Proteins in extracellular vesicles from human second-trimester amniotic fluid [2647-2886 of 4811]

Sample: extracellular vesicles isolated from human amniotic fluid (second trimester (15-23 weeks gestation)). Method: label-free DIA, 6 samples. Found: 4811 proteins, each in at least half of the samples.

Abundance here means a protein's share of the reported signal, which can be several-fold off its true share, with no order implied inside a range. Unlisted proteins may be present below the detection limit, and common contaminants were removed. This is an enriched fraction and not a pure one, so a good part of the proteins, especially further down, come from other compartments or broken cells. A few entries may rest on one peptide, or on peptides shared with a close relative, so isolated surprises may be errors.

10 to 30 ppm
{"gene": "AARSD1", "name": "Alanyl-tRNA editing protein Aarsd1", "usual_location": "cytoplasm"}
{"gene": "ACY3", "name": "N-acyl-aromatic-L-amino acid amidohydrolase (carboxylate-forming)", "usual_location": "apical cell membrane and cytoplasm"}
{"gene": "ALDH1B1", "name": "Aldehyde dehydrogenase X, mitochondrial", "usual_location": "mitochondrion"}
{"gene": "CHRNE", "name": "Acetylcholine receptor subunit epsilon", "usual_location": "postsynaptic cell membrane and cell membrane"}
{"gene": "ELP3", "name": "Elongator complex protein 3", "usual_location": "cytoplasm and nucleus"}
{"gene": "HIBCH", "name": "3-hydroxyisobutyryl-CoA hydrolase, mitochondrial", "usual_location": "mitochondrion"}
{"gene": "LIPK", "name": "Lipase member K", "usual_location": "secreted"}
{"gene": "LYPD5", "name": "Ly6/PLAUR domain-containing protein 5", "usual_location": "cell membrane"}
{"gene": "MAMDC2", "name": "MAM domain-containing protein 2", "usual_location": "secreted and extracellular space"}
{"gene": "MAN2B1", "name": "Lysosomal alpha-mannosidase", "usual_location": "lysosome"}
{"gene": "NAAA", "name": "N-acylethanolamine-hydrolyzing acid amidase", "usual_location": "lysosome and membrane"}
{"gene": "PDGFD", "name": "Platelet-derived growth factor D", "usual_location": "secreted"}
{"gene": "PON3", "name": "Serum paraoxonase/lactonase 3", "usual_location": "secreted and extracellular space"}
{"gene": "PTPN13", "name": "Tyrosine-protein phosphatase non-receptor type 13", "usual_location": "cytoplasm and cytoskeleton"}
{"gene": "SHISA5", "name": "Protein shisa-5", "usual_location": "endoplasmic reticulum and nucleus"}
{"gene": "UBA2", "name": "SUMO-activating enzyme subunit 2", "usual_location": "cytoplasm and nucleus"}
{"gene": "WNT11", "name": "Protein Wnt-11", "usual_location": "secreted and extracellular space"}

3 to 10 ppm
{"symbol": "ABCG2", "name": "Broad substrate specificity ATP-binding cassette transporter ABCG2", "usual_location": "cell membrane and apical cell membrane"}
{"symbol": "ACTR10", "name": "Actin-related protein 10", "usual_location": "cytoplasm and cytoskeleton"}
{"symbol": "ADCY3", "name": "Adenylate cyclase type 3", "usual_location": "cell membrane and cytoplasm"}
{"symbol": "ADD1", "name": "Alpha-adducin", "usual_location": "cytoplasm and cytoskeleton"}
{"symbol": "ADGRG2", "name": "Adhesion G-protein coupled receptor G2", "usual_location": "apical cell membrane"}
{"symbol": "ADRM1", "name": "Proteasomal ubiquitin receptor ADRM1", "usual_location": "cytoplasm and nucleus"}
{"symbol": "AK3", "name": "GTP:AMP phosphotransferase AK3, mitochondrial", "usual_location": "mitochondrion"}
{"symbol": "ANKFY1", "name": "Rabankyrin-5", "usual_location": "cytoplasm and endosome membrane"}
{"symbol": "AP3D1", "name": "AP-3 complex subunit delta-1", "usual_location": "cytoplasm and Golgi"}
{"symbol": "APCDD1", "name": "Protein APCDD1", "usual_location": "cell membrane"}
{"symbol": "ARAF", "name": "Serine/threonine-protein kinase A-Raf", "usual_location": ""}
{"symbol": "ARFGEF1", "name": "Brefeldin A-inhibited guanine nucleotide-exchange protein 1", "usual_location": "cytoplasm and perinuclear region"}
{"symbol": "ATOX1", "name": "Copper transport protein ATOX1", "usual_location": ""}
{"symbol": "ATP2B1", "name": "Plasma membrane calcium-transporting ATPase 1", "usual_location": "cell membrane and basolateral cell membrane"}
{"symbol": "ATP5MG", "name": "ATP synthase F(0) complex subunit g, mitochondrial", "usual_location": "mitochondrion"}
{"symbol": "AXL", "name": "Tyrosine-protein kinase receptor UFO", "usual_location": "cell membrane"}
{"symbol": "BARGIN", "name": "Bargin", "usual_location": "cell membrane and cytoplasm"}
{"symbol": "BBS2", "name": "BBSome complex member BBS2", "usual_location": "cell projection and cilium membrane"}
{"symbol": "BOC", "name": "Brother of CDO", "usual_location": "cell membrane"}
{"symbol": "BST2", "name": "Bone marrow stromal antigen 2", "usual_location": "Golgi and cell membrane"}
{"symbol": "CD58", "name": "Lymphocyte function-associated antigen 3", "usual_location": "cell membrane"}
{"symbol": "CD84", "name": "SLAM family member 5", "usual_location": "cell membrane"}
{"symbol": "CDH15", "name": "Cadherin-15", "usual_location": "cell membrane"}
{"symbol": "CDH2", "name": "Cadherin-2", "usual_location": "cell membrane and sarcolemma"}
{"symbol": "CDK1", "name": "Cyclin-dependent kinase 1", "usual_location": "nucleus and cytoplasm"}
{"symbol": "CFL2", "name": "Cofilin-2", "usual_location": "nucleus and cytoplasm"}
{"symbol": "CHRDL2", "name": "Chordin-like protein 2", "usual_location": "secreted and cytoplasm"}
{"symbol": "CLDND1", "name": "Claudin domain-containing protein 1", "usual_location": "cell junction and tight junction"}
{"symbol": "CMTM6", "name": "CKLF-like MARVEL transmembrane domain-containing protein 6", "usual_location": "cell membrane and early endosome membrane"}
{"symbol": "COL11A1", "name": "Collagen alpha-1(XI) chain", "usual_location": "secreted and extracellular space"}
{"symbol": "COL17A1", "name": "Collagen alpha-1(XVII) chain", "usual_location": "cell junction and hemidesmosome"}
{"symbol": "COMMD1", "name": "COMM domain-containing protein 1", "usual_location": "nucleus and cytoplasm"}
{"symbol": "COPS7A", "name": "COP9 signalosome complex subunit 7a", "usual_location": "cytoplasm and nucleus"}
{"symbol": "COPZ1", "name": "Coatomer subunit zeta-1", "usual_location": "cytoplasm and Golgi"}
{"symbol": "CORO1A", "name": "Coronin-1A", "usual_location": "cytoplasm and cytoskeleton"}
{"symbol": "COX7A2", "name": "Cytochrome c oxidase subunit 7A2, mitochondrial", "usual_location": "mitochondrion"}
{"symbol": "CRB3", "name": "Protein crumbs homolog 3", "usual_location": "apical cell membrane and cell junction"}
{"symbol": "CRISPLD2", "name": "Cysteine-rich secretory protein LCCL domain-containing 2", "usual_location": "secreted"}
{"symbol": "CSF1R", "name": "Macrophage colony-stimulating factor 1 receptor", "usual_location": "cell membrane"}
{"symbol": "CTTN", "name": "Src substrate cortactin", "usual_location": "cytoplasm and cytoskeleton"}
{"symbol": "CYB5A", "name": "Cytochrome b5", "usual_location": "endoplasmic reticulum and microsome membrane"}
{"symbol": "DAAM1", "name": "Disheveled-associated activator of morphogenesis 1", "usual_location": "cytoplasm and cytoskeleton"}
{"symbol": "DAB2", "name": "Disabled homolog 2", "usual_location": "cytoplasm and cytoplasmic vesicle"}
{"symbol": "DAZAP1", "name": "DAZ-associated protein 1", "usual_location": "cytoplasm and nucleus"}
{"symbol": "DAZAP2", "name": "DAZ-associated protein 2", "usual_location": "cytoplasm and nucleus"}
{"symbol": "DBN1", "name": "Drebrin", "usual_location": "cytoplasm and cell projection"}
{"symbol": "DCTD", "name": "Deoxycytidylate deaminase", "usual_location": ""}
{"symbol": "DDX46", "name": "Probable ATP-dependent RNA helicase DDX46", "usual_location": "nucleus and cajal body"}
{"symbol": "DERPC", "name": "Decreased expression in renal and prostate cancer protein", "usual_location": "nucleus"}
{"symbol": "DIP2C", "name": "Disco-interacting protein 2 homolog C", "usual_location": ""}
{"symbol": "DNAJC13", "name": "DnaJ homolog subfamily C member 13", "usual_location": "early endosome and early endosome membrane"}
{"symbol": "DNAJC5", "name": "DnaJ homolog subfamily C member 5", "usual_location": "cytoplasm and cytosol"}
{"symbol": "DYNC1LI2", "name": "Cytoplasmic dynein 1 light intermediate chain 2", "usual_location": "cytoplasm and cytoskeleton"}
{"symbol": "ECE1", "name": "Endothelin-converting enzyme 1", "usual_location": "cell membrane"}
{"symbol": "EDNRB", "name": "Endothelin receptor type B", "usual_location": "cell membrane"}
{"symbol": "EFHD2", "name": "EF-hand domain-containing protein D2", "usual_location": "membrane raft"}
{"symbol": "EIPR1", "name": "EARP and GARP complex-interacting protein 1", "usual_location": "Golgi"}
{"symbol": "ELP1", "name": "Elongator complex protein 1", "usual_location": "cytoplasm and nucleus"}
{"symbol": "ERH", "name": "Enhancer of rudimentary homolog", "usual_location": "nucleus"}
{"symbol": "ERP29", "name": "Endoplasmic reticulum resident protein 29", "usual_location": "endoplasmic reticulum and melanosome"}
{"symbol": "ETNK2", "name": "Ethanolamine kinase 2", "usual_location": ""}
{"symbol": "EVA1A", "name": "Protein eva-1 homolog A", "usual_location": "endoplasmic reticulum and lysosome"}
{"symbol": "EXOC2", "name": "Exocyst complex component 2", "usual_location": "midbody and midbody ring"}
{"symbol": "FABP6", "name": "Gastrotropin", "usual_location": "cytoplasm and membrane"}
{"symbol": "FABP7", "name": "Fatty acid-binding protein, brain", "usual_location": "cytoplasm"}
{"symbol": "FAU", "name": "Ubiquitin-like FUBI-ribosomal protein eS30 fusion protein", "usual_location": "cytoplasm and nucleus"}
{"symbol": "FBXO7", "name": "F-box only protein 7", "usual_location": "cytoplasm and nucleus"}
{"symbol": "FNTB", "name": "Protein farnesyltransferase subunit beta", "usual_location": ""}
{"symbol": "FURIN", "name": "Furin", "usual_location": "Golgi and cell membrane"}
{"symbol": "G3BP1", "name": "Ras GTPase-activating protein-binding protein 1", "usual_location": "cytoplasm and cytosol"}
{"symbol": "GALNT18", "name": "Polypeptide N-acetylgalactosaminyltransferase 18", "usual_location": "Golgi"}
{"symbol": "GALNT3", "name": "Polypeptide N-acetylgalactosaminyltransferase 3", "usual_location": "Golgi"}
{"symbol": "GALNT6", "name": "Polypeptide N-acetylgalactosaminyltransferase 6", "usual_location": "Golgi"}
{"symbol": "GAN", "name": "Gigaxonin", "usual_location": "cytoplasm and cytoskeleton"}
{"symbol": "GATM", "name": "Glycine amidinotransferase, mitochondrial", "usual_location": "mitochondrion and cytoplasm"}
{"symbol": "GINM1", "name": "Glycoprotein integral membrane protein 1", "usual_location": "membrane"}
{"symbol": "GLT8D1", "name": "Glycosyltransferase 8 domain-containing protein 1", "usual_location": "membrane"}
{"symbol": "GOT2", "name": "Aspartate aminotransferase, mitochondrial", "usual_location": "mitochondrion and cell membrane"}
{"symbol": "GPC3", "name": "Glypican-3", "usual_location": "cell membrane"}
{"symbol": "GPC4", "name": "Glypican-4", "usual_location": "cell membrane and secreted"}
{"symbol": "GPD1L", "name": "Glycerol-3-phosphate dehydrogenase 1-like protein", "usual_location": "cytoplasm"}
{"symbol": "GSPT1", "name": "Eukaryotic peptide chain release factor GTP-binding subunit ERF3A", "usual_location": ""}
{"symbol": "GUK1", "name": "Guanylate kinase", "usual_location": "photoreceptor inner segment and cytoplasm"}
{"symbol": "H1-10", "name": "Histone H1.10", "usual_location": "nucleus and chromosome"}
{"symbol": "H6PD", "name": "GDH/6PGL endoplasmic bifunctional protein", "usual_location": "endoplasmic reticulum"}
{"symbol": "HECTD3", "name": "E3 ubiquitin-protein ligase HECTD3", "usual_location": "cytoplasm and perinuclear region"}
{"symbol": "HLA-DRA", "name": "HLA class II histocompatibility antigen, DR alpha chain", "usual_location": "cell membrane and endoplasmic reticulum"}
{"symbol": "HMGCL", "name": "Hydroxymethylglutaryl-CoA lyase, mitochondrial", "usual_location": "mitochondrion and peroxisome"}
{"symbol": "HMGCS1", "name": "Hydroxymethylglutaryl-CoA synthase, cytoplasmic", "usual_location": "cytoplasm"}
{"symbol": "HNMT", "name": "Histamine N-methyltransferase", "usual_location": "cytoplasm"}
{"symbol": "HNRNPA3", "name": "Heterogeneous nuclear ribonucleoprotein A3", "usual_location": "nucleus"}
{"symbol": "HNRNPR", "name": "Heterogeneous nuclear ribonucleoprotein R", "usual_location": "nucleus and microsome"}
{"symbol": "HPRT1", "name": "Hypoxanthine-guanine phosphoribosyltransferase", "usual_location": "cytoplasm"}
{"symbol": "HS6ST2", "name": "Heparan-sulfate 6-O-sulfotransferase 2", "usual_location": "membrane"}
{"symbol": "HSD17B12", "name": "Very-long-chain 3-oxoacyl-CoA reductase", "usual_location": "endoplasmic reticulum"}
{"symbol": "IDE", "name": "Insulin-degrading enzyme", "usual_location": "cytoplasm and cytosol"}
{"symbol": "IGFBP6", "name": "Insulin-like growth factor-binding protein 6", "usual_location": "secreted"}
{"symbol": "IGHV1-24", "name": "Immunoglobulin heavy variable 1-24", "usual_location": "secreted and cell membrane"}
{"symbol": "IGSF3", "name": "Immunoglobulin superfamily member 3", "usual_location": "membrane"}
{"symbol": "IL18", "name": "Interleukin-18", "usual_location": "cytoplasm and cytosol"}
{"symbol": "IL1R2", "name": "Interleukin-1 receptor type 2", "usual_location": "secreted and cell membrane"}
{"symbol": "INPP5A", "name": "Inositol polyphosphate-5-phosphatase A", "usual_location": "cell membrane and cell projection"}
{"symbol": "IVL", "name": "Involucrin", "usual_location": "cytoplasm"}
{"symbol": "KHDRBS1", "name": "KH domain-containing, RNA-binding, signal transduction-associated protein 1", "usual_location": "nucleus and cytoplasm"}
{"symbol": "KPNA3", "name": "Importin subunit alpha-4", "usual_location": "cytoplasm and nucleus"}
{"symbol": "LAMC3", "name": "Laminin subunit gamma-3", "usual_location": "secreted and extracellular space"}
{"symbol": "LLGL2", "name": "LLGL scribble cell polarity complex component 2", "usual_location": "cytoplasm"}
{"symbol": "LRRC75A", "name": "Leucine-rich repeat-containing protein 75A", "usual_location": ""}
{"symbol": "LSM2", "name": "U6 snRNA-associated Sm-like protein LSm2", "usual_location": "nucleus"}
{"symbol": "MACROH2A2", "name": "Core histone macro-H2A.2", "usual_location": "nucleus and chromosome"}
{"symbol": "MAPKAPK2", "name": "MAP kinase-activated protein kinase 2", "usual_location": "cytoplasm and nucleus"}
{"symbol": "MAPRE1", "name": "Microtubule-associated protein RP/EB family member 1", "usual_location": "cytoplasm and cytoskeleton"}
{"symbol": "MBLAC2", "name": "Acyl-coenzyme A thioesterase MBLAC2", "usual_location": "endoplasmic reticulum and cell membrane"}
{"symbol": "ME2", "name": "NAD-dependent malic enzyme, mitochondrial", "usual_location": "mitochondrion"}
{"symbol": "MGAT4B", "name": "Alpha-1,3-mannosyl-glycoprotein 4-beta-N-acetylglucosaminyltransferase B", "usual_location": "Golgi"}
{"symbol": "MICAL3", "name": "[F-actin]-monooxygenase MICAL3", "usual_location": "cytoplasm and cell cortex"}
{"symbol": "MMS19", "name": "MMS19 nucleotide excision repair protein homolog", "usual_location": "nucleus and cytoplasm"}
{"symbol": "MON2", "name": "Protein MON2 homolog", "usual_location": "early endosome membrane"}
{"symbol": "MRI1", "name": "Methylthioribose-1-phosphate isomerase", "usual_location": "nucleus and cytoplasm"}
{"symbol": "MT-CO2", "name": "Cytochrome c oxidase subunit 2", "usual_location": "mitochondrion"}
{"symbol": "MUC7", "name": "Mucin-7", "usual_location": "secreted"}
{"symbol": "MVD", "name": "Diphosphomevalonate decarboxylase", "usual_location": "cytoplasm"}
{"symbol": "MVK", "name": "Mevalonate kinase", "usual_location": "cytoplasm and peroxisome"}
{"symbol": "NACA", "name": "Nascent polypeptide-associated complex subunit alpha, muscle-specific form", "usual_location": "cytoplasm and nucleus"}
{"symbol": "NECAP2", "name": "Adaptin ear-binding coat-associated protein 2", "usual_location": "cytoplasmic vesicle and clathrin-coated vesicle membrane"}
{"symbol": "NRDC", "name": "Nardilysin", "usual_location": "mitochondrion and cell projection"}
{"symbol": "NUBP2", "name": "Cytosolic Fe-S cluster assembly factor NUBP2", "usual_location": "nucleus and cytoplasm"}
{"symbol": "NUDCD2", "name": "NudC domain-containing protein 2", "usual_location": "chromosome and centromere"}
{"symbol": "NUP205", "name": "Nuclear pore complex protein Nup205", "usual_location": "nucleus and nuclear pore complex"}
{"symbol": "OGDH", "name": "2-oxoglutarate dehydrogenase complex component E1", "usual_location": "mitochondrion and nucleus"}
{"symbol": "OXCT1", "name": "Succinyl-CoA:3-ketoacid coenzyme A transferase 1, mitochondrial", "usual_location": "mitochondrion"}
{"symbol": "PAK2", "name": "Serine/threonine-protein kinase PAK 2", "usual_location": "cytoplasm and nucleus"}
{"symbol": "PARVA", "name": "Alpha-parvin", "usual_location": "cell junction and focal adhesion"}
{"symbol": "PDE3A", "name": "cGMP-inhibited 3',5'-cyclic phosphodiesterase 3A", "usual_location": "membrane and cytoplasm"}
{"symbol": "PDLIM4", "name": "PDZ and LIM domain protein 4", "usual_location": "cytoplasm and cytoskeleton"}
{"symbol": "PFDN4", "name": "Prefoldin subunit 4", "usual_location": "nucleus and cytoplasm"}
{"symbol": "PGRMC2", "name": "Membrane-associated progesterone receptor component 2", "usual_location": "membrane and nucleus"}
{"symbol": "PHACTR2", "name": "Phosphatase and actin regulator 2", "usual_location": "membrane"}
{"symbol": "PIN4", "name": "Peptidyl-prolyl cis-trans isomerase NIMA-interacting 4", "usual_location": "nucleus and nucleolus"}
{"symbol": "PNPO", "name": "Pyridoxine-5'-phosphate oxidase", "usual_location": ""}
{"symbol": "POMGNT1", "name": "Protein O-linked-mannose beta-1,2-N-acetylglucosaminyltransferase 1", "usual_location": "Golgi"}
{"symbol": "POR", "name": "NADPH--cytochrome P450 reductase", "usual_location": "endoplasmic reticulum"}
{"symbol": "PPID", "name": "Peptidyl-prolyl cis-trans isomerase D", "usual_location": "cytoplasm and nucleus"}
{"symbol": "PPM1A", "name": "Protein phosphatase 1A", "usual_location": "nucleus and cytoplasm"}
{"symbol": "PPME1", "name": "Protein phosphatase methylesterase 1", "usual_location": ""}
{"symbol": "PPP2R2D", "name": "Serine/threonine-protein phosphatase 2A 55 kDa regulatory subunit B delta isoform", "usual_location": "cytoplasm"}
{"symbol": "PPP6C", "name": "Serine/threonine-protein phosphatase 6 catalytic subunit", "usual_location": "mitochondrion and cytoplasm"}
{"symbol": "PRNP", "name": "Major prion protein", "usual_location": "cell membrane and Golgi"}
{"symbol": "PTGR2", "name": "Prostaglandin reductase 2", "usual_location": "cytoplasm"}
{"symbol": "PTPRO", "name": "Receptor-type tyrosine-protein phosphatase O", "usual_location": "membrane"}
{"symbol": "PURA", "name": "Transcriptional activator protein Pur-alpha", "usual_location": "nucleus"}
{"symbol": "QSOX2", "name": "Sulfhydryl oxidase 2", "usual_location": "membrane and secreted"}
{"symbol": "RALGAPB", "name": "Ral GTPase-activating protein subunit beta", "usual_location": ""}
{"symbol": "RPEL1/RPE", "name": "Ribulose-phosphate 3-epimerase-like protein 1", "usual_location": ""}
{"symbol": "RPL36", "name": "Large ribosomal subunit protein eL36", "usual_location": "cytoplasm and cytosol"}
{"symbol": "RPS19", "name": "Small ribosomal subunit protein eS19", "usual_location": "cytoplasm and nucleus"}
{"symbol": "RSL1D1", "name": "Ribosomal L1 domain-containing protein 1", "usual_location": "nucleus and nucleolus"}
{"symbol": "RSPRY1", "name": "RING finger and SPRY domain-containing protein 1", "usual_location": "secreted"}
{"symbol": "SCRN1", "name": "Secernin-1", "usual_location": "cytoplasm"}
{"symbol": "SDC4", "name": "Syndecan-4", "usual_location": "membrane and secreted"}
{"symbol": "SDHA", "name": "Succinate dehydrogenase [ubiquinone] flavoprotein subunit, mitochondrial", "usual_location": "mitochondrion"}
{"symbol": "SDR9C7", "name": "Short-chain dehydrogenase/reductase family 9C member 7", "usual_location": "cytoplasm"}
{"symbol": "SEC23B", "name": "Protein transport protein Sec23B", "usual_location": "cytoplasmic vesicle and copii-coated vesicle membrane"}
{"symbol": "SEMA4C", "name": "Semaphorin-4C", "usual_location": "postsynaptic density membrane and cytoplasmic vesicle"}
{"symbol": "SFRP1", "name": "Secreted frizzled-related protein 1", "usual_location": "secreted"}
{"symbol": "SFRP2", "name": "Secreted frizzled-related protein 2", "usual_location": "secreted"}
{"symbol": "SFT2D2", "name": "Vesicle transport protein SFT2B", "usual_location": "membrane"}
{"symbol": "SFTPD", "name": "Pulmonary surfactant-associated protein D", "usual_location": "secreted and extracellular space"}
{"symbol": "SH3GLB2", "name": "Endophilin-B2", "usual_location": "cytoplasm"}
{"symbol": "SKIC2", "name": "Superkiller complex protein 2", "usual_location": "nucleus and cytoplasm"}
{"symbol": "SLC12A1", "name": "Solute carrier family 12 member 1", "usual_location": "apical cell membrane"}
{"symbol": "SLC22A7", "name": "Solute carrier family 22 member 7", "usual_location": "basolateral cell membrane and apical cell membrane"}
{"symbol": "SLC25A13", "name": "Electrogenic aspartate/glutamate antiporter SLC25A13, mitochondrial", "usual_location": "mitochondrion"}
{"symbol": "SLC27A2", "name": "Long-chain fatty acid transport protein 2", "usual_location": "endoplasmic reticulum and peroxisome"}
{"symbol": "SLC38A3", "name": "Sodium-coupled neutral amino acid transporter 3", "usual_location": "cell membrane and basolateral cell membrane"}
{"symbol": "SMAD1", "name": "Mothers against decapentaplegic homolog 1", "usual_location": "cytoplasm and nucleus"}
{"symbol": "SNRNP40", "name": "U5 small nuclear ribonucleoprotein 40 kDa protein", "usual_location": "nucleus"}
{"symbol": "SNRNP70", "name": "U1 small nuclear ribonucleoprotein 70 kDa", "usual_location": "nucleus and nucleoplasm"}
{"symbol": "SNRPA1", "name": "U2 small nuclear ribonucleoprotein A'", "usual_location": "nucleus"}
{"symbol": "SNX27", "name": "Sorting nexin-27", "usual_location": "early endosome membrane and cytoplasm"}
{"symbol": "SORBS3", "name": "Vinexin", "usual_location": "cell junction and cytoplasm"}
{"symbol": "SRSF6", "name": "Serine/arginine-rich splicing factor 6", "usual_location": "nucleus"}
{"symbol": "SRSF7", "name": "Serine/arginine-rich splicing factor 7", "usual_location": "nucleus and cytoplasm"}
{"symbol": "SSR1", "name": "Translocon-associated protein subunit alpha", "usual_location": "endoplasmic reticulum"}
{"symbol": "STARD5", "name": "StAR-related lipid transfer protein 5", "usual_location": ""}
{"symbol": "STK3", "name": "Serine/threonine-protein kinase 3", "usual_location": "cytoplasm and nucleus"}
{"symbol": "STOML3", "name": "Stomatin-like protein 3", "usual_location": "cell membrane"}
{"symbol": "STUB1", "name": "E3 ubiquitin-protein ligase CHIP", "usual_location": "cytoplasm and nucleus"}
{"symbol": "STX12", "name": "Syntaxin-12", "usual_location": "endosome membrane and Golgi"}
{"symbol": "STX2", "name": "Syntaxin-2", "usual_location": "membrane"}
{"symbol": "SUGT1", "name": "Protein SGT1 homolog", "usual_location": "cytoplasm and nucleus"}
{"symbol": "SVIP", "name": "Small VCP/p97-interacting protein", "usual_location": "membrane and smooth endoplasmic reticulum membrane"}
{"symbol": "SYNE2", "name": "Nesprin-2", "usual_location": "nucleus and sarcoplasmic reticulum membrane"}
{"symbol": "TAOK3", "name": "Serine/threonine-protein kinase TAO3", "usual_location": "cytoplasm and cell membrane"}
{"symbol": "TAPBP", "name": "Tapasin", "usual_location": "endoplasmic reticulum"}
{"symbol": "TBCA", "name": "Tubulin-specific chaperone A", "usual_location": "cytoplasm and cytoskeleton"}
{"symbol": "TDP2", "name": "Tyrosyl-DNA phosphodiesterase 2", "usual_location": "nucleus and pml body"}
{"symbol": "TIPRL", "name": "TIP41-like protein", "usual_location": "cytoplasm"}
{"symbol": "TJP3", "name": "Tight junction protein ZO-3", "usual_location": "cell membrane and cell junction"}
{"symbol": "TMEM179B", "name": "Transmembrane protein 179B", "usual_location": "membrane"}
{"symbol": "TMEM67", "name": "Meckelin", "usual_location": "cell membrane and endoplasmic reticulum"}
{"symbol": "TMPRSS11D", "name": "Transmembrane protease serine 11D", "usual_location": "cell membrane and secreted"}
{"symbol": "TNFSF13", "name": "Tumor necrosis factor ligand superfamily member 13", "usual_location": "secreted"}
{"symbol": "TRIM21", "name": "E3 ubiquitin-protein ligase TRIM21", "usual_location": "cytoplasm and cytoplasmic vesicle"}
{"symbol": "TRIM29", "name": "Tripartite motif-containing protein 29", "usual_location": "cytoplasm and lysosome"}
{"symbol": "TRMT112", "name": "Multifunctional methyltransferase subunit TRM112-like protein", "usual_location": "nucleus and nucleoplasm"}
{"symbol": "TTYH2", "name": "Protein tweety homolog 2", "usual_location": "cell membrane"}
{"symbol": "TUBB3", "name": "Tubulin beta-3 chain", "usual_location": "cytoplasm and cytoskeleton"}
{"symbol": "UBE3A", "name": "Ubiquitin-protein ligase E3A", "usual_location": "cytoplasm and nucleus"}
{"symbol": "UQCRFS1", "name": "Cytochrome b-c1 complex subunit Rieske, mitochondrial", "usual_location": "mitochondrion"}
{"symbol": "USP6NL", "name": "USP6 N-terminal-like protein", "usual_location": "Golgi and cytoplasmic vesicle"}
{"symbol": "USP7", "name": "Ubiquitin carboxyl-terminal hydrolase 7", "usual_location": "nucleus and cytoplasm"}
{"symbol": "VAMP3", "name": "Vesicle-associated membrane protein 3", "usual_location": "early endosome membrane and recycling endosome membrane"}
{"symbol": "VAV2", "name": "Guanine nucleotide exchange factor VAV2", "usual_location": ""}
{"symbol": "VAV3", "name": "Guanine nucleotide exchange factor VAV3", "usual_location": ""}
{"symbol": "VPS11", "name": "Vacuolar protein sorting-associated protein 11 homolog", "usual_location": "endosome and late endosome membrane"}
{"symbol": "VPS18", "name": "Vacuolar protein sorting-associated protein 18 homolog", "usual_location": "late endosome membrane and lysosome"}
{"symbol": "VWA2", "name": "von Willebrand factor A domain-containing protein 2", "usual_location": "secreted"}
{"symbol": "VWF", "name": "von Willebrand factor", "usual_location": "secreted and extracellular space"}
{"symbol": "WDFY1", "name": "WD repeat and FYVE domain-containing protein 1", "usual_location": "early endosome"}
{"symbol": "WDR48", "name": "WD repeat-containing protein 48", "usual_location": "nucleus and cytoplasm"}
{"symbol": "XYLB", "name": "Xylulose kinase", "usual_location": ""}
{"symbol": "ZZEF1", "name": "Zinc finger ZZ-type and EF-hand domain-containing protein 1", "usual_location": ""}